# nup54.S (54 kDa nucleoporin) in Xenopus laevis

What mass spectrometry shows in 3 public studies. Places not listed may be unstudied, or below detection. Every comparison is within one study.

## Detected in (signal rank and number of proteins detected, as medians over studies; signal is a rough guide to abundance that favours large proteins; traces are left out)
  oocytes: no. 1600 of 5100 (1 study)

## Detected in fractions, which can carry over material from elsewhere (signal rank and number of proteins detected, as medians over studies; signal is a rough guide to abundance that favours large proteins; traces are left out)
  egg extract, chromatin: no. 81 of 460 (1 study)

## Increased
  Ran-L43E and PEG 3350 (lamin assembly conditions) vs buffer only — sucrose gradient fraction 10 of interphase egg extract from Xenopus laevis — 64× (n=3)